Serine/threonine-protein phosphatase 2A 55 kDa regulatory subunit B (A0A140VJT0) in Homo sapiens

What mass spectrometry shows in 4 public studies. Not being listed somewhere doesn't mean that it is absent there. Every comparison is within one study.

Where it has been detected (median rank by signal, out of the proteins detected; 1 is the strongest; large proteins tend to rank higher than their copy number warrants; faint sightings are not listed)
* coronary artery smooth muscle cells; rank 1000 of 3600 (2 studies, 950 to 1100)
* T24 cells; rank 1400 of 5700 (1 study)
* blood platelets; rank 2200 of 4100 (1 study)